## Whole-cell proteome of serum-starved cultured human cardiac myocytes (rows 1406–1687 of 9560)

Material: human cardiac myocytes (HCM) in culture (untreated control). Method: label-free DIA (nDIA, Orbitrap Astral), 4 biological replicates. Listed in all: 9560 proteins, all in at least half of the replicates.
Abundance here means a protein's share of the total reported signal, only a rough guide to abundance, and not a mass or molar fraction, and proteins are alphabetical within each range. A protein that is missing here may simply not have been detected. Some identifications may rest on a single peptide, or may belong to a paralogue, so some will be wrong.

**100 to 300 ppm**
• AKR1C3 [P42330]
• ANP32E [Q9BTT0]
• ARPP19 [P56211]
• ATP6V1H [Q9UI12]
• BCAT1 [P54687]
• C11orf68 [Q9H3H3]
• CASP3 [P42574]
• CCDC124 [Q96CT7]
• CYB5A [P00167]
• DAP3 [P51398]
• DDX19A [Q9NUU7]
• DDX42 [Q86XP3]
• DRG1 [Q9Y295]
• EBNA1BP2 [Q99848]
• FXR1 [P51114]
• GLG1 [Q92896]
• GM2A [P17900]
• GRPEL1 [Q9HAV7]
• GYS1 [P13807]
• HEBP1 [Q9NRV9]
• LGALS3BP [Q08380]
• LRP1 [Q07954]
• MAGED2 [Q9UNF1]
• MEMO1 [Q9Y316]
• MRPS23 [Q9Y3D9]
• NDUFA4 [O00483]
• NDUFS8 [O00217]
• NEK9 [Q8TD19]
• NLN [Q9BYT8]
• NSFL1C [Q9UNZ2]
• PCNP [Q8WW12]
• PFDN5 [Q99471]
• PPP2R5C [Q13362]
• PPP3CA [Q08209]
• PRAF2 [O60831]
• RAB21 [Q9UL25]
• RPL36A [P83881]
• SKP1 [P63208]
• SNTB1 [Q13884]
• SNTB2 [Q13425]
• STX7 [O15400]
• TM9SF2 [Q99805]
• TOMM70 [O94826]
• TOP2A [P11388]
• UBA2 [Q9UBT2]
• WASHC5 [Q12768]
• WDR43 [Q15061]

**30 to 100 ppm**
• ACADM [P11310]
• ACIN1 [Q9UKV3]
• ACTBL2 [Q562R1]
• AGK [Q53H12]
• AIDA [Q96BJ3]
• AK4 [P27144]
• ALDH1B1 [P30837]
• ALDH1L2 [Q3SY69]
• AP3S1 [Q92572]
• ARFIP1 [P53367]
• ATP2B3 [Q16720]
• ATP6V0A1 [Q93050]
• ATP6V1G1 [O75348]
• ATXN10 [Q9UBB4]
• ATXN2L [Q8WWM7]
• BAG6 [P46379]
• BDH2 [Q9BUT1]
• BPNT1 [O95861]
• BUB3 [O43684]
• CAB39 [Q9Y376]
• CBX1 [P83916]
• CCDC47 [Q96A33]
• CHD4 [Q14839]
• CKAP5 [Q14008]
• CLINT1 [Q14677]
• CLNS1A [P54105]
• COMT [P21964]
• COPS5 [Q92905]
• COX7C [P15954]
• CRKL [P46109]
• CRMP1 [Q14194]
• CTSZ [Q9UBR2]
• CUL4B [Q13620]
• CYRIB [Q9NUQ9]
• CZIB [Q9NWV4]
• DCPS [Q96C86]
• DDX27 [Q96GQ7]
• DHCR24 [Q15392]
• DIABLO [Q9NR28]
• DNAJA2 [O60884]
• DNAJB1 [P25685]
• DNAJC7 [Q99615]
• DNPEP [Q9ULA0]
• DPP3 [Q9NY33]
• DPP4 [P27487]
• DPP9 [Q86TI2]
• DUSP3 [P51452]
• DUT [P33316]
• ECHDC1 [Q9NTX5]
• ECI2 [O75521]
• EHD4 [Q9H223]
• EIF2A [Q9BY44]
• EIF4G3 [O43432]
• ENDOD1 [O94919]
• ENO2 [P09104]
• ENY2 [Q9NPA8]
• EPS15 [P42566]
• EPS15L1 [Q9UBC2]
• EPS8L2 [Q9H6S3]
• FAHD1 [Q6P587]
• FKBP11 [Q9NYL4]
• FKBP7 [Q9Y680]
• FLOT1 [O75955]
• FRMD4B [Q9Y2L6]
• FUBP3 [Q96I24]
• FXR2 [P51116]
• GALM [Q96C23]
• GAR1 [Q9NY12]
• GBA1 [P04062]
• GCLM [P48507]
• GFM1 [Q96RP9]
• GGCT [O75223]
• GNAI3 [P08754]
• GNPNAT1 [Q96EK6]
• GRB2 [P62993]
• GSDME [O60443]
• GSS [P48637]
• GSTM3 [P21266]
• HCFC1 [P51610]
• HEATR1 [Q9H583]
• HEBP2 [Q9Y5Z4]
• HERC4 [Q5GLZ8]
• HIBCH [Q6NVY1]
• HINT1 [P49773]
• HSPA4L [O95757]
• HUWE1 [Q7Z6Z7]
• IDH3A [P50213]
• IGF2R [P11717]
• IGFBP7 [Q16270]
• IMP3 [Q9NV31]
• IPO4 [Q8TEX9]
• KLC1 [Q07866]
• KLC2 [Q9H0B6]
• KRT14 [P02533]
• LIMS1 [P48059]
• LLPH [Q9BRT6]
• LNPEP [Q9UIQ6]
• LONP1 [P36776]
• LPP [Q93052]
• LRRC40 [Q9H9A6]
• LSM1 [O15116]
• LSM12 [Q3MHD2]
• LSM4 [Q9Y4Z0]
• LSM6 [P62312]
• LSS [P48449]
• MATK [P42679]
• MCM5 [P33992]
• MCM7 [P33993]
• MCRIP1 [C9JLW8]
• ME1 [P48163]
• MKKS [Q9HB66]
• MMP14 [P50281]
• MYG1 [Q9HB07]
• MYH11 [P35749]
• MYO1E [Q12965]
• NCBP1 [Q09161]
• NCLN [Q969V3]
• NCSTN [Q92542]
• NDRG1 [Q92597]
• NDUFA8 [P51970]
• NDUFB4 [O95168]
• NDUFS2 [O75306]
• NDUFV1 [P49821]
• NIPSNAP1 [Q9BPW8]
• NIPSNAP3A [Q9UFN0]
• NIT2 [Q9NQR4]
• NMT2 [O60551]
• NOLC1 [Q14978]
• NQO2 [P16083]
• NRBP1 [Q9UHY1]
• NTPCR [Q9BSD7]
• NUCB2 [P80303]
• NUMA1 [Q14980]
• OGA [O60502]
• OSTC [Q9NRP0]
• OXCT1 [P55809]
• PAK1 [Q13153]
• PALM2AKAP2 [Q9Y2D5]
• PAPSS1 [O43252]
• PBXIP1 [Q96AQ6]
• PCYT1B [Q9Y5K3]
• PDCD4 [Q53EL6]
• PES1 [O00541]
• PFAS [O15067]
• PGM3 [O95394]
• PICALM [Q13492]
• PIN1 [Q13526]
• PIN4 [Q9Y237]
• PLCH1 [Q4KWH8]
• PNN [Q9H307]
• POR [P16435]
• PPAT [Q06203]
• PPFIBP1 [Q86W92]
• PPID [Q08752]
• PPM1G [O15355]
• PRKACA [P17612]
• PRRC2C [Q9Y520]
• PSAP [P07602]
• PTGS1 [P23219]
• PTK7 [Q13308]
• PYCARD [Q9ULZ3]
• QKI [Q96PU8]
• RAB18 [Q9NP72]
• RAB23 [Q9ULC3]
• RAB8B [Q92930]
• RAP1GDS1 [P52306]
• RBM39 [Q14498]
• RCC1 [P18754]
• RDH14 [Q9HBH5]
• RGPD8 [O14715]
• RNPS1 [Q15287]
• RPA3 [P35244]
• RPS27 [P42677]
• RRAGD [Q9NQL2]
• RRS1 [Q15050]
• S100A16 [Q96FQ6]
• SCD [O00767]
• SDF4 [Q9BRK5]
• SEC23IP [Q9Y6Y8]
• SEC61G [P60059]
• SEC63 [Q9UGP8]
• SEPTIN10 [Q9P0V9]
• SERPINB1 [P30740]
• SFXN3 [Q9BWM7]
• SLC12A2 [P55011]
• SLC25A13 [Q9UJS0]
• SLC25A22 [Q9H936]
• SLC35A2 [P78381]
• SLC35B2 [Q8TB61]
• SNRNP200 [O75643]
• SNRNP70 [P08621]
• SQSTM1 [Q13501]
• SRP54 [P61011]
• SRRM1 [Q8IYB3]
• SRSF9 [Q13242]
• STAT3 [P40763]
• STXBP3 [O00186]
• SUMF2 [Q8NBJ7]
• SVIL [O95425]
• TAPBP [O15533]
• TBL1XR1 [Q9BZK7]
• TBL2 [Q9Y4P3]
• TCEA1 [P23193]
• TECTA [O75443]
• TFAM [Q00059]
• TIGAR [Q9NQ88]
• TIMM44 [O43615]
• TLN2 [Q9Y4G6]
• TMED2 [Q15363]
• TMED5 [Q9Y3A6]
• TMEM123 [Q8N131]
• TMEM165 [Q9HC07]
• TMEM214 [Q6NUQ4]
• TMT1A [Q9H8H3]
• TOMM34 [Q15785]
• TP53I3 [Q53FA7]
• TPR [P12270]
• TRIP13 [Q15645]
• TSG101 [Q99816]
• TSPO [P30536]
• UAP1 [Q16222]
• UAP1L1 [Q3KQV9]
• UBQLN4 [Q9NRR5]
• UBR4 [Q5T4S7]
• UCHL3 [P15374]
• UNC45A [Q9H3U1]
• UPF1 [Q92900]
• UQCRFS1P1 [P0C7P4]
• UROD [P06132]
• USP10 [Q14694]
• UTRN [P46939]
• VASP [P50552]
• VBP1 [P61758]
• WNK3 [Q9BYP7]
• YES1 [P07947]